# 50S ribosomal protein L1 (rplA), Rhizobium favelukesii

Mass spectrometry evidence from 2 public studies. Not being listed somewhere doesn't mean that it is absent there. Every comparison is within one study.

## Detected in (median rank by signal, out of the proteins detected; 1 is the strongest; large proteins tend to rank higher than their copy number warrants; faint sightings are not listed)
- cultured cells | #93 of 3300 (1 study)

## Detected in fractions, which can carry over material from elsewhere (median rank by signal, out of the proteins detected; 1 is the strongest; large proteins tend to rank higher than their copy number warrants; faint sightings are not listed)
- cultured cells, membranes | #57 of 2800 (1 study)
- cultured cells, cytosol | #58 of 1800 (1 study)